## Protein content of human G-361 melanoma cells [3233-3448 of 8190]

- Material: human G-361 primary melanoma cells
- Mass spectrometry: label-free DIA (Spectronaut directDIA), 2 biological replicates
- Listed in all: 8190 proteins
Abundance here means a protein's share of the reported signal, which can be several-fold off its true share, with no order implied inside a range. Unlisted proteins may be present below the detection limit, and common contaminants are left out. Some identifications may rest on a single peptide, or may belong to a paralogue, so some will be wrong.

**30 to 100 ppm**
- AAGAB
- AAMDC
- AAMP
- AASDHPPT
- ACAD8
- ACADS
- AKAP8
- ANGPTL2
- APOE
- ARID1A
- ARIH1
- ARPIN
- ATG7
- ATP6V0D2
- BAIAP2
- BCKDHB
- BICD1
- BOLA3
- CBS
- CCDC137
- CCDC9B
- CCNH
- CCZ1B/CCZ1
- CDC23
- CDC34
- CDK11B
- CHCHD5
- CHMP4A
- CIAO2B
- CISD1
- CLPTM1
- COA4
- COG4
- COG7
- CPS1
- CRYZL1
- CSNK1E
- CSPG4
- CSRP1
- CST3
- CUL5
- CYB5A
- DHODH
- DLC1
- DPH5
- EMC4
- EMC6
- ERCC4
- ERGIC1
- EXOC8
- EXOSC5
- FADS2
- FBXL18
- FERMT2
- FERMT3
- FKBP7
- FMN1
- FNBP1L
- FOXK2
- FOXRED1
- GCC1
- GCC2
- GCDH
- GCLC
- GDPGP1
- GGA3
- GLT8D1
- GLUD2
- GNAQ
- GOLPH3
- GSPT2
- GSTZ1
- HDDC3
- HDGFL3
- HMGCS1
- HMOX1
- HOMER3
- HS2ST1
- HSD17B7
- IFI27L2
- IFT27
- INF2
- ITGAV
- ITPRID2
- KCNAB2
- KIF1B
- LAMTOR4
- LEMD2
- LRCH3
- MAD2L1
- MAN2B1
- MAP4K4
- MFSD1
- MIA3
- MINPP1
- MNAT1
- MOCS1
- MOCS3
- MPRIP
- MRPL35
- MRPL51
- MRPS18C
- MT-ATP6
- MTA3
- MTHFD1L
- MYO6
- NAA20
- NCAM1
- NOL7
- NOM1
- NOP14
- OSBPL9
- OSTC
- PAPSS2
- PDCD11
- PDLIM5
- PDP1
- PDPR
- PDXP
- PECR
- PHAX
- PHLDA1
- PIH1D1
- PIK3CD
- PIK3R2
- PKN1
- PLS1
- PLXNB2
- PNKD
- POLD1
- POLR1D
- POLR2G
- POLRMT
- PPCS
- PPP1R11
- PPP4R2
- PRKAA1
- PRKD2
- PRPF38B
- PUM2
- QPCTL
- QTRT1
- RAB11FIP5
- RABEPK
- RBBP9
- RBM5
- RELCH
- RETREG3
- RHOT1
- RIDA
- RIOX2
- RIPK1
- RNF214
- RPP40
- RTF2
- SCO1
- SCYL2
- SERPINE2
- SETD3
- SF3A2
- SHTN1
- SLC12A9
- SLC25A15
- SLC4A1AP
- SLC7A1
- SMARCA1
- SMARCD3
- SMPD1
- SNX18
- SORBS1
- SREK1
- SRGAP2
- STAT5B
- STK39
- STX6
- SYNPO
- SZRD1
- TDRKH
- TENM1
- TFB1M
- TIMM23
- TIMP2
- TMEM11
- TMEM179B
- TOE1
- TOM1L1
- TOX4
- TPRG1L
- TRIM32
- TRIM47
- TRIP6
- TRMT1
- TST
- TTC4
- TUBA8
- TVP23C/TVP23B
- TXNDC9
- UEVLD
- UGCG
- UQCC2
- UQCC5
- USP19
- USP24
- USP36
- USP48
- VPS33B
- VPS39
- VWA8
- WASH3P/WASH2P
- WDR11
- WDR55
- XAB2
- XPNPEP3
- YTHDC2
- YTHDF1
- ZC3H11A